**Bhmt – Betaine--homocysteine S-methyltransferase 1 in Rattus norvegicus**

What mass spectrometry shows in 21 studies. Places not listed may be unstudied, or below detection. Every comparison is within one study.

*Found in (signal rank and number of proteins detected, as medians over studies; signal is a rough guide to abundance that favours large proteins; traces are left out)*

- primary hepatocytes	rank 1 of 2200 (1 study)
- liver	rank 8 of 3000 (14 studies, middle half 6 to 10)
- liver microtissues	rank 170 of 880 (1 study)
- kidney tubules	rank 960 of 5900 (1 study)
- kidney	rank 930 of 5100 (5 studies, 350 to 1400)
- testis	rank 1700 of 4400 (2 studies, 1100 to 2400)
- skeletal muscle	rank 1400 of 2600 (2 studies, 810 to 2000)
- urine	rank 1300 of 1900 (1 study)
- glomerulus	rank 2400 of 6200 (1 study)

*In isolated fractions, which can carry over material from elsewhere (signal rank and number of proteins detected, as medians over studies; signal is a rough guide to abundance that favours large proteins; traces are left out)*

- liver, microsomes	rank 8 of 5400 (1 study)
- primary hepatocytes, culture medium	rank 6 of 720 (1 study)
- outer renal cortex, depleted of abundant proteins	rank 310 of 1500 (1 study)
- juxtamedullary renal cortex, depleted of abundant proteins	rank 360 of 1500 (1 study)

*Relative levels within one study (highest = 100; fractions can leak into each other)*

- liver 100, kidney 1, skeletal muscle 1, brain 1, down to testis 1
- kidney 100, skeletal muscle 61, testis 41, lung 23

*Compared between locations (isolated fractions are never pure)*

- brain vs liver, in Rattus norvegicus: 34× lower (n=3)
- kidney vs lung, in Rattus norvegicus: 2.9× higher (n=8, technical repeats)
- kidney vs liver, in Rattus norvegicus: 43× lower (n=3)
- tubules vs glomeruli, after ex vivo perifusion, in Rattus norvegicus: 6× higher (n=3)
- liver vs brain, in Rattus norvegicus: 160× higher (n=8, technical repeats)
- lung vs kidney, in Rattus norvegicus: 4.6× lower (n=4)
- skeletal muscle vs heart, in Rattus norvegicus: 2.4× lower (n=8, technical repeats)
- testis vs liver, both fresh frozen, in Rattus norvegicus: 540× lower (n=4)
- testis vs kidney, in Rattus norvegicus: 2.3× lower (n=4)
- testis vs liver, in Rattus norvegicus: 72× lower (n=3)